Proteome of Th-MYCN mouse neuroblastoma tumours on a control diet (rows 1–506 of 10128)

These are whole tumours from Th-MYCN transgenic mice, in which the human MYCN oncogene is driven by the tyrosine hydroxylase promoter in neural crest cells and gives rise to neuroblastoma in the abdomen. The mice were fed a standard control diet with no drug treatment. This is the untreated reference group in a study of dietary proline and arginine restriction combined with the ornithine decarboxylase inhibitor DFMO.

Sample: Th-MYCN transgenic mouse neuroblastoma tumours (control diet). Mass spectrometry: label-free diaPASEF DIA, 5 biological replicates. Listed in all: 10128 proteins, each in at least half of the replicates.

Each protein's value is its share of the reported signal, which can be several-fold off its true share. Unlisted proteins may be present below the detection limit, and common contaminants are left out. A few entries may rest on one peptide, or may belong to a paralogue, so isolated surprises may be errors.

rank,symbol,amount (%)
1,Hbb-b1,3.6
2,H4c1,3.1
3,H2bc26/H2bu2,2.7
4,Hba,2.4
5,Hbb-b2,2
6,H2bc7/H2bc9/H2bc4/…,1.9
7,Hbb-bs,1.2
8,H2aj,1.1
9,Alb,1.1
10,Actb,1
11,Hspa8,0.88
12,Hsp90ab1,0.86
13,H3c2,0.81
14,Tuba1b,0.75
15,Tubb4b,0.72
16,Eef1a1,0.65
17,H1-2,0.58
18,Ppia,0.44
19,Hnrnpa2b1,0.4
20,Tf,0.37
21,Trap1,0.35
22,Myo1d,0.34
23,Apoa1,0.34
24,Eef2,0.34
25,H1-5,0.33
26,Atp5f1b,0.33
27,Rps9,0.32
28,Mdh2,0.32
29,Pkm,0.31
30,Acta2,0.3
31,Tubb5,0.3
32,Rack1,0.3
33,Atp5f1a,0.29
34,Slc25a5,0.29
35,Ncl,0.28
36,Tpm1,0.27
37,Rps3,0.26
38,Nme1,0.26
39,Ldha,0.26
40,Rpl27a,0.26
41,Ywhaz,0.26
42,Cfl1,0.26
43,Rpl6,0.25
44,Eif4a2,0.24
45,Rpl4,0.23
46,Rps25,0.23
47,Hsp90aa1,0.23
48,Fabp5,0.23
49,Hnrnpa1,0.22
50,Rpl7,0.22
51,Rps16,0.22
52,Aldoa,0.22
53,Rps18,0.21
54,Rps19,0.21
55,Prdx2,0.21
56,Rps6,0.21
57,Cct8,0.21
58,Rplp0,0.2
59,H1-1,0.2
60,Vim,0.2
61,Rpl13,0.2
62,Rps8,0.2
63,Hspe1,0.2
64,Rasip1,0.19
65,Ddx5,0.19
66,Rplp2,0.19
67,Hnrnpa3,0.19
68,Rps7,0.19
69,Rps13,0.19
70,Rpl23a,0.19
71,Ran,0.18
72,Eno1,0.18
73,Prdx1,0.18
74,Rpl18,0.18
75,Hnrnpk,0.17
76,Uchl1,0.17
77,Rpl15,0.17
78,Rpl7a,0.16
79,Rps15a,0.16
80,Pebp1,0.16
81,Fau,0.16
82,Anp32a,0.15
83,Hnrnpab,0.15
84,Vcp,0.15
85,Mif,0.15
86,Hnrnpu,0.15
87,Hsp90b1,0.15
88,Gapdh,0.15
89,Rps28,0.15
90,Rps11,0.14
91,Stmn1,0.14
92,Hnrnpc,0.14
93,Rpsa,0.14
94,Rpl31,0.14
95,H2az1/H2az2,0.14
96,Rpl26,0.14
97,Rps4x,0.14
98,Rpl27,0.14
99,Ywhae,0.14
100,Cct3,0.13
101,Rps2,0.13
102,Srm,0.13
103,Fus,0.13
104,Rps23,0.13
105,Ywhab,0.12
106,Ca2,0.12
107,Fasn,0.12
108,Serpina1a/Serpina1c,0.12
109,Myh4,0.12
110,Rps14,0.12
111,Fabp4,0.12
112,Slc25a4,0.12
113,Rps10,0.12
114,Hmgb1,0.12
115,Eef1g,0.12
116,Pzp,0.12
117,Rpl34,0.12
118,Hspd1,0.12
119,Serpina1b,0.12
120,Tubb2b,0.12
121,Rpl22,0.11
122,Nap1l1,0.11
123,Prdx6,0.11
124,Pdia3,0.11
125,Mdh1,0.11
126,Rdx,0.11
127,Got2,0.11
128,Pfn1,0.11
129,Pgk1,0.11
130,Cct6a,0.11
131,Fkbp4,0.11
132,Npm1,0.11
133,Psmd8,0.11
134,Rpl17,0.11
135,Hpx,0.11
136,Hnrnpd,0.11
137,Arhgdia,0.11
138,Hspa9,0.11
139,Srsf1,0.11
140,Rpl9,0.1
141,Stip1,0.1
142,Rpl3,0.1
143,Ptma,0.1
144,Aco2,0.1
145,Calr,0.1
146,Dpysl2,0.1
147,Nefm,0.1
148,Myl11,0.097
149,Rpl38,0.096
150,Tcp1,0.096
151,Ttr,0.096
152,Hnrnpf,0.095
153,Nono,0.095
154,Sod1,0.094
155,Trim28,0.094
156,Hmgb2,0.094
157,Lmnb1,0.093
158,Eif4a1,0.092
159,Mybbp1a,0.092
160,Set,0.09
161,Rpl19,0.09
162,Hspa5,0.089
163,Rpl10a,0.089
164,Ywhaq,0.088
165,Pcna,0.088
166,Pvalb,0.086
167,Ces1c,0.086
168,Ca3,0.086
169,Tpm3,0.086
170,Tubb2a,0.084
171,Srsf2,0.084
172,Arf3/Arf1,0.084
173,Rpl23,0.084
174,Cct2,0.084
175,Pa2g4,0.083
176,Psma7,0.083
177,Gm20431,0.083
178,Ndufa4,0.083
179,Rps3a,0.083
180,Serpina3k,0.082
181,Ywhah,0.081
182,Basp1,0.08
183,Actn4,0.08
184,Ywhag,0.08
185,Hnrnpr,0.08
186,Hnrnpm,0.079
187,Tubb3,0.079
188,Prmt1,0.079
189,Cct4,0.079
190,Myl1,0.079
191,Slc25a3,0.078
192,Ctsd,0.078
193,Rpl13a,0.078
194,Tkt,0.078
195,Vdac1,0.077
196,Eef1a2,0.077
197,Apoa4,0.077
198,Cltc,0.077
199,Nasp,0.076
200,Pcbp1,0.076
201,Ca1,0.076
202,Rpl12,0.076
203,C1qbp,0.076
204,Hspa1l,0.076
205,Cs,0.075
206,Ddx3x,0.075
207,Rpl28,0.075
208,Ddx39b,0.075
209,Naca,0.074
210,Mtco2,0.074
211,Rpl8,0.073
212,Rps12,0.073
213,Nudc,0.073
214,Ddx39a,0.073
215,Fga,0.073
216,Rpl35,0.072
217,Eef1b,0.072
218,Rcc2,0.072
219,Rpl10,0.072
220,Fgg,0.072
221,Tardbp,0.071
222,Gdi2,0.071
223,Caprin1,0.07
224,Ahcy,0.069
225,Ftl1,0.069
226,Fscn1,0.069
227,Pcbp2,0.069
228,Serbp1,0.069
229,Rpl24,0.069
230,Pabpc1,0.069
231,H1-4,0.069
232,Nefl,0.069
233,Ranbp1,0.068
234,Rbmx,0.068
235,Anxa6,0.068
236,Ppib,0.068
237,Dusp19,0.068
238,Ddx21,0.068
239,Marcks,0.068
240,Ppa1,0.067
241,U2af2,0.066
242,Ssb,0.066
243,Cox4i1,0.066
244,Vdac2,0.066
245,Hnrnpl,0.066
246,Pgam1,0.065
247,Dhx9,0.065
248,Idh3a,0.064
249,Akr1b1,0.064
250,Crmp1,0.064
251,Srsf7,0.064
252,Cycs,0.064
253,Ruvbl1,0.063
254,Syne1,0.063
255,Sfpq,0.063
256,Ppid,0.063
257,Mug1,0.063
258,C3,0.063
259,Tpm2,0.062
260,Macroh2a1,0.062
261,Peg10,0.062
262,Gnb2,0.062
263,Psma5,0.062
264,Hadhb,0.062
265,Elavl1,0.061
266,Tpi1,0.061
267,Atp5mf,0.061
268,Hnrnpdl,0.06
269,Pgam2,0.06
270,Eif5a,0.06
271,Ruvbl2,0.06
272,Hspa4,0.06
273,Myh8,0.059
274,Atp2a1,0.058
275,Anxa5,0.058
276,Rbbp7,0.058
277,Paics,0.058
278,Atp5pd,0.058
279,Ube2n,0.057
280,Atp5pb,0.057
281,Arpc4,0.057
282,Phb1,0.057
283,Cela2a,0.057
284,Rpl11,0.057
285,Fkbp1a,0.056
286,Acta1,0.056
287,Tagln2,0.056
288,Rps5,0.056
289,Cct5,0.056
290,Hsph1,0.056
291,Nup85,0.055
292,Eef1d,0.055
293,Pdia2,0.054
294,Actr5,0.054
295,Ahsg,0.054
296,Ptbp1,0.054
297,Rpl29,0.054
298,Atp5me,0.054
299,Hint1,0.054
300,Gm2663,0.054
301,Dstn,0.053
302,Rab5c,0.053
303,Atp5po,0.053
304,Gpi,0.053
305,Ppp1cb,0.053
306,Atxn10,0.053
307,Lmna,0.053
308,Impdh2,0.053
309,Rpl5,0.053
310,Rpl36,0.052
311,Vars1,0.052
312,Msn,0.052
313,Psma4,0.052
314,P4hb,0.052
315,Uba1,0.052
316,Phb2,0.052
317,Acat1,0.051
318,Rpl21,0.051
319,Rap1a,0.051
320,Got1,0.051
321,Syncrip,0.051
322,Myh10,0.051
323,Rab7a,0.051
324,Myl6,0.051
325,Srsf4,0.05
326,G3bp1,0.05
327,Psat1,0.05
328,Rab11b,0.049
329,Fkbp3,0.049
330,Nedd4,0.049
331,Hnrnph2,0.049
332,Slc4a1,0.049
333,Rpl30,0.049
334,Apex1,0.049
335,Vapa,0.049
336,Fubp1,0.049
337,Psma6,0.049
338,Rps20,0.048
339,Kpnb1,0.048
340,Psma1,0.048
341,Myl12b,0.047
342,Eftud2,0.047
343,Cct7,0.047
344,Rplp1,0.047
345,Txn,0.047
346,Snrpd2,0.047
347,Dnpep,0.047
348,Snrpb,0.047
349,Sytl4,0.047
350,Fgb,0.047
351,Prpf19,0.047
352,Canx,0.046
353,Ckm,0.046
354,Tpt1,0.046
355,Psmb1,0.046
356,Psap,0.046
357,Psmc3,0.046
358,Eif3f,0.045
359,Cad,0.045
360,Rps24,0.045
361,Nolc1,0.045
362,Rab2b,0.044
363,Hus1,0.044
364,Atic,0.044
365,Srsf3,0.044
366,Anxa2,0.044
367,Usp5,0.044
368,Sars1,0.044
369,Fn1,0.043
370,Ak2,0.043
371,Gpd1,0.043
372,Acly,0.043
373,Sar1a,0.043
374,Fh,0.043
375,Nme2,0.043
376,Dut,0.043
377,Ahsa1,0.042
378,Mocs3,0.042
379,Ppp2r1a,0.042
380,Cand1,0.042
381,Lrrc59,0.042
382,Uqcrfs1,0.042
383,Rpl18a,0.042
384,Txnrd1,0.041
385,Eif3l,0.041
386,Dync1h1,0.041
387,Rpl32,0.041
388,Rpl35a,0.041
389,Park7,0.041
390,Eif3b,0.041
391,Gart,0.041
392,Atp5f1c,0.041
393,Hdac2,0.04
394,Rbm8a,0.04
395,Tpm4,0.04
396,Ube2i,0.04
397,Etfb,0.04
398,Psma3,0.04
399,Dlst,0.04
400,St13,0.04
401,Ipo5,0.04
402,Magoh,0.04
403,Psmb4,0.039
404,Atp5f1d,0.039
405,Sub1,0.039
406,Nop56,0.039
407,Ddost,0.039
408,Yars1,0.039
409,Ssrp1,0.039
410,Arl3,0.039
411,Lcp1,0.039
412,Nap1l4,0.039
413,Uqcrc1,0.039
414,Glrx3,0.039
415,Snu13,0.039
416,Pygm,0.038
417,Gpx1,0.038
418,Pdha1,0.038
419,Kars1,0.038
420,Tufm,0.038
421,Srsf6,0.038
422,Sptan1,0.038
423,Sdhb,0.038
424,Gc,0.038
425,Ptges3,0.038
426,Flna,0.037
427,Tmf1,0.037
428,Cmpk1,0.037
429,Rpn2,0.037
430,Idh2,0.037
431,Asns,0.037
432,Lrpprc,0.037
433,Fbl,0.037
434,Ddx6,0.036
435,Snrpg,0.036
436,Cyc1,0.036
437,Rps21,0.036
438,Capzb,0.036
439,Eif3a,0.036
440,Top1,0.036
441,Clta,0.036
442,Lgals1,0.036
443,Eif3c,0.036
444,Eif4h,0.036
445,Eif4a3,0.036
446,Khdrbs1,0.036
447,Tmpo,0.036
448,Anxa1,0.035
449,Myh9,0.035
450,Iars1,0.035
451,Map1b,0.035
452,Sf3b3,0.035
453,Actn2,0.035
454,Fth1,0.035
455,Bcat1,0.035
456,Sumo2,0.035
457,Cox6c,0.035
458,Taldo1,0.035
459,Cse1l,0.034
460,Shmt1,0.034
461,Dars1,0.034
462,Ube2l3,0.034
463,Eif3i,0.034
464,Rangap1,0.034
465,Bzw2,0.034
466,Tti1,0.034
467,Pgd,0.034
468,Pgls,0.034
469,Matr3,0.034
470,Th,0.034
471,Raly,0.034
472,Ppp1ca,0.034
473,Rpn1,0.033
474,Hadha,0.033
475,Erh,0.033
476,Dcakd,0.033
477,Pdia6,0.033
478,Mcm3,0.033
479,Vdac3,0.033
480,Mrto4,0.033
481,Anp32e,0.033
482,Eif2s2,0.033
483,Aprt,0.033
484,Rps27l,0.033
485,Gsto1,0.033
486,Spata16,0.033
487,Map3k19,0.033
488,Blmh,0.033
489,Eif2s3x,0.032
490,Marcksl1,0.032
491,Ndufs3,0.032
492,Hnrnpa0,0.032
493,Sarnp,0.032
494,Blvrb,0.032
495,Amy2a5,0.032
496,Eif4g1,0.032
497,Elavl4,0.032
498,Psmd11,0.032
499,Snd1,0.032
500,Tuba1c,0.032
501,Top2b,0.032
502,Agtr2,0.032
503,Cacybp,0.032
504,Psmb6,0.032
505,Sdha,0.031
506,Rsl1d1,0.031

Haemoglobin chains, albumin, transferrin and apolipoprotein A-I rank near the top because the tumour tissue holds blood, so they reflect perfusion rather than tumour cells. Apart from these, the most abundant proteins are histones, actin, tubulins, chaperones, translation factors and ribosomal proteins, as expected for a highly proliferative tumour. Values are each protein's share of the total measured intensity, not absolute amounts.